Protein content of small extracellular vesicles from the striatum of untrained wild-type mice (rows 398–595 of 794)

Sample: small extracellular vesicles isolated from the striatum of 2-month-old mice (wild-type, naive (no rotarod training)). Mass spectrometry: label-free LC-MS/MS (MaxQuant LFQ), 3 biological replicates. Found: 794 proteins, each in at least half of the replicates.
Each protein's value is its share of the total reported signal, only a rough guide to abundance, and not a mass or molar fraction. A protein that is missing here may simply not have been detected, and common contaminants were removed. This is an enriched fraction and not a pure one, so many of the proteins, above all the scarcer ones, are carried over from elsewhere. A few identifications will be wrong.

Slc18a2 (Synaptic vesicular amine transporter) [Q8BRU6]: 0.026%, detected in 2 of 3; Ndufa9 (NADH dehydrogenase [ubiquinone] 1 alpha subcomplex subunit 9, mitochondrial) [Q9DC69]: 0.026%, detected in 2 of 3; Lrp1 (Prolow-density lipoprotein receptor-related protein 1) [Q91ZX7]: 0.026%, detected in 2 of 3; Pcyox1 (Prenylcysteine oxidase 1) [Q9CQF9]: 0.026%, detected in 2 of 3; Hprt1 (Hypoxanthine-guanine phosphoribosyltransferase) [P00493]: 0.026%, detected in 2 of 3; Pafah1b1 (Platelet-activating factor acetylhydrolase IB subunit beta) [P63005]: 0.026%, detected in 2 of 3; Dbi (Acyl-CoA-binding protein) [P31786]: 0.026%, detected in 2 of 3; Gmfb (Glia maturation factor beta) [Q9CQI3]: 0.026%, detected in 2 of 3; Jup (Junction plakoglobin) [Q02257]: 0.025%; Kcnma1 (Calcium-activated potassium channel subunit alpha-1) [Q08460]: 0.025%, detected in 2 of 3; Atp5mk (ATP synthase F(0) complex subunit k, mitochondrial) [Q78IK2]: 0.025%, detected in 2 of 3; Mbp (Myelin basic protein) [P04370]: 0.025%, detected in 2 of 3; Fabp5 (Fatty acid-binding protein 5) [Q05816]: 0.025%, detected in 2 of 3; Rgs8 (Regulator of G-protein signaling 8) [Q8BXT1]: 0.025%; Tmed7 (Transmembrane p24-trafficking protein 7) [E9Q7G1]: 0.025%, detected in 2 of 3; Rida (2-iminobutanoate/2-iminopropanoate deaminase) [P52760]: 0.024%; Pals2 (Protein PALS2) [Q9JLB0]: 0.024%, detected in 2 of 3; Clta (Clathrin light chain A) [O08585]: 0.024%, detected in 2 of 3; Abat (4-aminobutyrate aminotransferase, mitochondrial) [P61922]: 0.024%, detected in 2 of 3; Ncam2 (Neural cell adhesion molecule 2) [O35136]: 0.024%, detected in 2 of 3; Nceh1 (Neutral cholesterol ester hydrolase 1) [Q8BLF1]: 0.024%, detected in 2 of 3; Slc7a8 (Large neutral amino acids transporter small subunit 2) [Q9QXW9]: 0.024%, detected in 2 of 3; Epdr1 (Mammalian ependymin-related protein 1) [Q99M71]: 0.024%, detected in 2 of 3; Pygm (Glycogen phosphorylase, muscle form) [Q9WUB3]: 0.024%, detected in 2 of 3; Phyhip (Phytanoyl-CoA hydroxylase-interacting protein) [Q8K0S0]: 0.024%, detected in 2 of 3; Ndrg2 (Protein NDRG2) [Q9QYG0]: 0.024%, detected in 2 of 3; Sars1 (Serine--tRNA ligase, cytoplasmic) [P26638]: 0.024%, detected in 2 of 3; Opa1 (Dynamin-like GTPase OPA1, mitochondrial) [P58281]: 0.023%, detected in 2 of 3; Flot1 (Flotillin-1) [O08917]: 0.023%, detected in 2 of 3; Slc8a1 (Sodium/calcium exchanger 1) [P70414]: 0.023%.
Sirpa (Tyrosine-protein phosphatase non-receptor type substrate 1) [P97797]: 0.023%, detected in 2 of 3; Alcam (CD166 antigen) [Q61490]: 0.023%, detected in 2 of 3; Dnm1l (Dynamin-1-like protein) [Q8K1M6]: 0.023%, detected in 2 of 3; Gpx4 (Phospholipid hydroperoxide glutathione peroxidase GPX4) [O70325]: 0.023%, detected in 2 of 3; Bin1 (Myc box-dependent-interacting protein 1) [O08539]: 0.023%, detected in 2 of 3; Acly (ATP-citrate synthase) [Q91V92]: 0.023%; Rala (Ras-related protein Ral-A) [P63321]: 0.023%, detected in 2 of 3; Syt7 (Synaptotagmin-7) [Q9R0N7]: 0.023%, detected in 2 of 3; Actr1a (Alpha-centractin) [P61164]: 0.022%, detected in 2 of 3; Gpd1l (Glycerol-3-phosphate dehydrogenase 1-like protein) [Q3ULJ0]: 0.022%; Tpp2 (Tripeptidyl-peptidase 2) [Q64514]: 0.022%; Ganab (Neutral alpha-glucosidase AB) [Q8BHN3]: 0.022%, detected in 2 of 3; Cbr1 (Carbonyl reductase [NADPH] 1) [P48758]: 0.021%, detected in 2 of 3; Atp5mg (ATP synthase F(0) complex subunit g, mitochondrial) [Q9CPQ8]: 0.021%, detected in 2 of 3; Aldh1l1 (Cytosolic 10-formyltetrahydrofolate dehydrogenase) [Q8R0Y6]: 0.021%, detected in 2 of 3; Map1a (Microtubule-associated protein 1A) [Q9QYR6]: 0.021%, detected in 2 of 3; Ctnna2 (Catenin alpha-2) [Q61301]: 0.021%, detected in 2 of 3; Psmb5 (Proteasome subunit beta type-5) [O55234]: 0.021%, detected in 2 of 3; Aldh1a1 (Aldehyde dehydrogenase 1A1) [P24549]: 0.021%, detected in 2 of 3; Efhd2 (EF-hand domain-containing protein D2) [Q9D8Y0]: 0.021%, detected in 2 of 3; Grin2b (Glutamate receptor ionotropic, NMDA 2B) [Q01097]: 0.021%, detected in 2 of 3; Ctsb (Cathepsin B) [P10605]: 0.021%, detected in 2 of 3; Ppp2r5e (Serine/threonine-protein phosphatase 2A 56 kDa regulatory subunit epsilon isoform) [Q61151]: 0.021%, detected in 2 of 3; Hspa12a (Heat shock 70 kDa protein 12A) [Q8K0U4]: 0.021%; Prps1/Prps2 (Ribose-phosphate pyrophosphokinase 1) [Q9D7G0]: 0.021%, detected in 2 of 3; Vps35 (Vacuolar protein sorting-associated protein 35) [Q9EQH3]: 0.02%; Cct4 (T-complex protein 1 subunit delta) [P80315]: 0.02%, detected in 2 of 3; Atp1b3 (Sodium/potassium-transporting ATPase subunit beta-3) [P97370]: 0.02%, detected in 2 of 3; Arhgdia (Rho GDP-dissociation inhibitor 1) [Q99PT1]: 0.02%, detected in 2 of 3; Tcp1 (T-complex protein 1 subunit alpha) [P11983]: 0.02%, detected in 2 of 3.
Hpcal4 (Hippocalcin-like protein 4) [Q8BGZ1]: 0.02%, detected in 2 of 3; Lxn (Latexin) [P70202]: 0.02%, detected in 2 of 3; Rap2b/Rap2c (Ras-related protein Rap-2b) [P61226]: 0.02%, detected in 2 of 3; Rab18 (Ras-related protein Rab-18) [P35293]: 0.02%, detected in 2 of 3; Cct6a (T-complex protein 1 subunit zeta) [P80317]: 0.02%, detected in 2 of 3; Sirt2 (NAD-dependent protein deacetylase sirtuin-2) [Q8VDQ8]: 0.019%, detected in 2 of 3; Ptges3 (Prostaglandin E synthase 3) [Q9R0Q7]: 0.019%, detected in 2 of 3; Cntnap1 (Contactin-associated protein 1) [O54991]: 0.019%, detected in 2 of 3; Scai (Protein SCAI) [Q8C8N2]: 0.019%, detected in 2 of 3; Cct7 (T-complex protein 1 subunit eta) [P80313]: 0.019%, detected in 2 of 3; Atp2a2 (Sarcoplasmic/endoplasmic reticulum calcium ATPase 2) [O55143]: 0.019%, detected in 2 of 3; Uqcrh (Cytochrome b-c1 complex subunit 6, mitochondrial) [P99028]: 0.019%, detected in 2 of 3; Phb2 (Prohibitin-2) [O35129]: 0.019%, detected in 2 of 3; Cnrip1 (CB1 cannabinoid receptor-interacting protein 1) [Q5M8N0]: 0.019%, detected in 2 of 3; Cdipt (CDP-diacylglycerol--inositol 3-phosphatidyltransferase) [Q8VDP6]: 0.019%, detected in 2 of 3; Tagln3 (Transgelin-3) [Q9R1Q8]: 0.019%, detected in 2 of 3; Tnr (Tenascin-R) [Q8BYI9]: 0.018%, detected in 2 of 3; Grm7 (Metabotropic glutamate receptor 7) [Q68ED2]: 0.018%; Ank3 (Ankyrin-3) [A0A087WNU5]: 0.018%, detected in 2 of 3; Cyrib (CYFIP-related Rac1 interactor B) [Q921M7]: 0.018%, detected in 2 of 3; Rasal1 (RasGAP-activating-like protein 1) [Q9Z268]: 0.018%, detected in 2 of 3; Fbxl16 (F-box/LRR-repeat protein 16) [A2RT62]: 0.018%, detected in 2 of 3; Srcin1 (SRC kinase signaling inhibitor 1) [Q9QWI6]: 0.018%, detected in 2 of 3; Atp2b3 (Calcium-transporting ATPase) [Q8C048]: 0.018%, detected in 2 of 3; Ncdn (Neurochondrin) [Q9Z0E0]: 0.018%, detected in 2 of 3; Slc17a6 (Vesicular glutamate transporter 2) [Q8BLE7]: 0.018%, detected in 2 of 3; Lancl2 (LanC-like protein 2) [Q9JJK2]: 0.018%, detected in 2 of 3; Dusp3 (Dual specificity protein phosphatase 3) [Q9D7X3]: 0.017%, detected in 2 of 3; Mydgf (Myeloid-derived growth factor) [Q9CPT4]: 0.017%, detected in 2 of 3; Pdha1 (Pyruvate dehydrogenase E1 component subunit alpha, somatic form, mitochondrial) [P35486]: 0.017%, detected in 2 of 3.
Cplx2 (Complexin-2) [P84086]: 0.017%, detected in 2 of 3; Gpd1 (Glycerol-3-phosphate dehydrogenase [NAD(+)], cytoplasmic) [P13707]: 0.017%, detected in 2 of 3; Lin7a (Protein lin-7 homolog A) [Q8JZS0]: 0.017%, detected in 2 of 3; Ykt6 (Synaptobrevin homolog YKT6) [Q9CQW1]: 0.017%, detected in 2 of 3; Hsph1 (Heat shock protein 105 kDa) [Q61699]: 0.017%, detected in 2 of 3; Gna13 (Guanine nucleotide-binding protein subunit alpha-13) [P27601]: 0.017%, detected in 2 of 3; Scamp5 (Secretory carrier-associated membrane protein 5) [Q9JKD3]: 0.017%, detected in 2 of 3; Esd (S-formylglutathione hydrolase) [Q9R0P3]: 0.017%, detected in 2 of 3; Gabra1 (Gamma-aminobutyric acid receptor subunit alpha-1) [P62812]: 0.016%, detected in 2 of 3; Gng2 (Guanine nucleotide-binding protein G(I)/G(S)/G(O) subunit gamma-2) [P63213]: 0.016%, detected in 2 of 3; Otub1 (Ubiquitin thioesterase OTUB1) [Q7TQI3]: 0.016%, detected in 2 of 3; Ctbp1 (C-terminal-binding protein 1) [O88712]: 0.016%, detected in 2 of 3; Acat1 (Acetyl-CoA acetyltransferase, mitochondrial) [Q8QZT1]: 0.016%, detected in 2 of 3; Skp1 (S-phase kinase-associated protein 1) [Q9WTX5]: 0.016%, detected in 2 of 3; Tmem30a (Cell cycle control protein 50A) [Q8VEK0]: 0.016%, detected in 2 of 3; Kif5c/Kif5a (Kinesin heavy chain isoform 5C) [P28738]: 0.016%, detected in 2 of 3; Psmc5 (26S proteasome regulatory subunit 8) [P62196]: 0.016%; Kctd16 (BTB/POZ domain-containing protein KCTD16) [Q5DTY9]: 0.016%, detected in 2 of 3; Acp1 (Low molecular weight phosphotyrosine protein phosphatase) [Q9D358]: 0.016%, detected in 2 of 3; Rtn4 (Reticulon-4) [Q99P72]: 0.015%, detected in 2 of 3; Gabrb2/Gabrb1 (Gamma-aminobutyric acid receptor subunit beta-2) [P63137]: 0.015%, detected in 2 of 3; Glrx (Glutaredoxin-1) [Q9QUH0]: 0.015%, detected in 2 of 3; Ptprs (Receptor-type tyrosine-protein phosphatase S) [B0V2N1]: 0.015%, detected in 2 of 3; Dnm3 (Dynamin-3) [Q8BZ98]: 0.015%, detected in 2 of 3; Ggt7 (Glutathione hydrolase 7) [Q99JP7]: 0.015%, detected in 2 of 3; Kcnab2 (Voltage-gated potassium channel subunit beta-2) [P62482]: 0.015%, detected in 2 of 3; Aak1 (AP2-associated protein kinase 1) [Q3UHJ0]: 0.015%, detected in 2 of 3; Pura (Transcriptional activator protein Pur-alpha) [P42669]: 0.015%, detected in 2 of 3; Slc2a1 (Solute carrier family 2, facilitated glucose transporter member 1) [P17809]: 0.015%, detected in 2 of 3; Erp29 (Endoplasmic reticulum resident protein 29) [P57759]: 0.015%, detected in 2 of 3.
Fasn (Fatty acid synthase) [P19096]: 0.015%, detected in 2 of 3; Fkbp2 (Peptidyl-prolyl cis-trans isomerase FKBP2) [P45878]: 0.015%, detected in 2 of 3; Sod2 (Superoxide dismutase [Mn], mitochondrial) [P09671]: 0.015%, detected in 2 of 3; Ube2m (NEDD8-conjugating enzyme Ubc12) [P61082]: 0.015%, detected in 2 of 3; Ngef (Ephexin-1) [Q8CHT1]: 0.015%, detected in 2 of 3; Marcks (Myristoylated alanine-rich C-kinase substrate) [P26645]: 0.015%, detected in 2 of 3; Psat1 (Phosphoserine aminotransferase) [Q99K85]: 0.015%, detected in 2 of 3; Cct5 (T-complex protein 1 subunit epsilon) [P80316]: 0.014%, detected in 2 of 3; Pip4k2a (Phosphatidylinositol 5-phosphate 4-kinase type-2 alpha) [O70172]: 0.014%, detected in 2 of 3; Tmem109 (Voltage-gated monoatomic cation channel TMEM109) [Q3UBX0]: 0.014%, detected in 2 of 3; Mat2a (S-adenosylmethionine synthase isoform type-2) [Q3THS6]: 0.014%, detected in 2 of 3; Dctn2 (Dynactin subunit 2) [Q99KJ8]: 0.014%, detected in 2 of 3; Aspa (Aspartoacylase) [Q8R3P0]: 0.014%, detected in 2 of 3; Sptbn2 (Spectrin beta chain) [Q68FG2]: 0.014%, detected in 2 of 3; Timm13 (Mitochondrial import inner membrane translocase subunit Tim13) [P62075]: 0.014%, detected in 2 of 3; Gphn (Gephyrin) [Q8BUV3]: 0.014%, detected in 2 of 3; Amph (Amphiphysin) [Q7TQF7]: 0.014%, detected in 2 of 3; Necap1 (Adaptin ear-binding coat-associated protein 1) [Q9CR95]: 0.014%, detected in 2 of 3; Pls3 (Plastin-3) [Q99K51]: 0.014%, detected in 2 of 3; Anxa11 (Annexin A11) [P97384]: 0.014%, detected in 2 of 3; Pdia6 (Protein disulfide-isomerase A6) [Q922R8]: 0.014%, detected in 2 of 3; Sucla2 (Succinate--CoA ligase [ADP-forming] subunit beta, mitochondrial) [Q9Z2I9]: 0.013%, detected in 2 of 3; Uchl3 (Ubiquitin carboxyl-terminal hydrolase isozyme L3) [Q9JKB1]: 0.013%, detected in 2 of 3; Cacna2d2 (Voltage-dependent calcium channel subunit alpha-2/delta-2) [Q6PHS9]: 0.013%, detected in 2 of 3; Txnl1 (Thioredoxin-like protein 1) [Q8CDN6]: 0.013%, detected in 2 of 3; Actn2 (Alpha-actinin-2) [Q9JI91]: 0.013%, detected in 2 of 3; Ddb1 (DNA damage-binding protein 1) [Q3U1J4]: 0.013%, detected in 2 of 3; Eef1g (Elongation factor 1-gamma) [Q9D8N0]: 0.013%, detected in 2 of 3; Cadm2 (Cell adhesion molecule 2) [Q8BLQ9]: 0.013%, detected in 2 of 3; Mme (Neprilysin) [Q61391]: 0.013%, detected in 2 of 3.
Cdk5 (Cyclin-dependent kinase 5) [P49615]: 0.013%, detected in 2 of 3; Ehd3 (EH domain-containing protein 3) [Q9QXY6]: 0.013%, detected in 2 of 3; Ezr/Msn (Ezrin) [P26040]: 0.013%, detected in 2 of 3; Strap (Serine-threonine kinase receptor-associated protein) [Q9Z1Z2]: 0.013%, detected in 2 of 3; Pgm1 (Phosphoglucomutase-1) [Q9D0F9]: 0.013%, detected in 2 of 3; Ppp1ca (Serine/threonine-protein phosphatase PP1-alpha catalytic subunit) [P62137]: 0.013%, detected in 2 of 3; Abi2 (Abl interactor 2) [P62484]: 0.012%, detected in 2 of 3; Gria1 (Glutamate receptor) [Q7TNB5]: 0.012%, detected in 2 of 3; Mgst3 (Glutathione S-transferase 3, mitochondrial) [Q9CPU4]: 0.012%, detected in 2 of 3; Dlg1 (Disks large homolog 1) [Q811D0]: 0.012%, detected in 2 of 3; Pip4k2b (Phosphatidylinositol 5-phosphate 4-kinase type-2 beta) [Q80XI4]: 0.012%, detected in 2 of 3; Pfkp (ATP-dependent 6-phosphofructokinase, platelet type) [Q9WUA3]: 0.012%, detected in 2 of 3; Maoa (Amine oxidase [flavin-containing] A) [Q64133]: 0.012%, detected in 2 of 3; Apoe (Apolipoprotein E) [P08226]: 0.012%, detected in 2 of 3; Cldnd1 (Claudin domain-containing protein 1) [Q9CQX5]: 0.012%, detected in 2 of 3; Rufy3 (Protein RUFY3) [Q9D394]: 0.012%, detected in 2 of 3; Ptpa (Serine/threonine-protein phosphatase 2A activator) [P58389]: 0.012%, detected in 2 of 3; Ntm (Neurotrimin) [Q99PJ0]: 0.012%, detected in 2 of 3; Itpa (Inosine triphosphate pyrophosphatase) [Q9D892]: 0.012%, detected in 2 of 3; Pgm2l1 (Glucose 1,6-bisphosphate synthase) [Q8CAA7]: 0.012%; Wdr7 (WD repeat-containing protein 7) [Q920I9]: 0.012%, detected in 2 of 3; Myl6 (Myosin light polypeptide 6) [Q60605]: 0.012%, detected in 2 of 3; Hspa4l (Heat shock 70 kDa protein 4L) [P48722]: 0.012%, detected in 2 of 3; Tmed4 (Transmembrane emp24 domain-containing protein 4) [Q8R1V4]: 0.011%, detected in 2 of 3; Tpt1 (Translationally-controlled tumor protein) [P63028]: 0.011%, detected in 2 of 3; Twf2 (Twinfilin-2) [Q9Z0P5]: 0.011%, detected in 2 of 3; Grm2 (Metabotropic glutamate receptor 2) [Q14BI2]: 0.011%, detected in 2 of 3; Adam22 (Disintegrin and metalloproteinase domain-containing protein 22) [Q9R1V6]: 0.011%, detected in 2 of 3; Ppid (Peptidyl-prolyl cis-trans isomerase D) [Q9CR16]: 0.011%, detected in 2 of 3; Ncan (Neurocan core protein) [P55066]: 0.011%, detected in 2 of 3.
Ddost (Dolichyl-diphosphooligosaccharide--protein glycosyltransferase 48 kDa subunit) [O54734]: 0.011%, detected in 2 of 3; Serpinb6 (Serpin B6) [Q60854]: 0.011%, detected in 2 of 3; Atox1 (Copper transport protein ATOX1) [O08997]: 0.011%, detected in 2 of 3; Rpn1 (Dolichyl-diphosphooligosaccharide--protein glycosyltransferase subunit 1) [Q91YQ5]: 0.011%, detected in 2 of 3; Rab5b (Ras-related protein Rab-5B) [P61021]: 0.011%, detected in 2 of 3; F3 (Tissue factor) [P20352]: 0.011%, detected in 2 of 3; Cndp2 (Cytosolic non-specific dipeptidase) [Q9D1A2]: 0.011%, detected in 2 of 3; Kcna4 (Potassium voltage-gated channel subfamily A member 4) [Q61423]: 0.011%, detected in 2 of 3; Scrn1 (Secernin-1) [Q9CZC8]: 0.011%, detected in 2 of 3; Psmb2 (Proteasome subunit beta type-2) [Q9R1P3]: 0.011%, detected in 2 of 3; Erp44 (Endoplasmic reticulum resident protein 44) [Q9D1Q6]: 0.011%, detected in 2 of 3; Abi1 (Abl interactor 1) [Q8CBW3]: 0.011%, detected in 2 of 3; Csnk2a1 (Casein kinase II subunit alpha) [Q60737]: 0.011%, detected in 2 of 3; Mpp2 (MAGUK p55 subfamily member 2) [Q9WV34]: 0.011%, detected in 2 of 3; Cyria (CYFIP-related Rac1 interactor A) [Q8BHZ0]: 0.011%, detected in 2 of 3; Ranbp1 (Ran-specific GTPase-activating protein) [P34022]: 0.011%, detected in 2 of 3; Gabrg2 (Gamma-aminobutyric acid receptor subunit gamma-2) [P22723]: 0.011%, detected in 2 of 3; Septin9 (Septin-9) [Q80UG5]: 0.011%, detected in 2 of 3.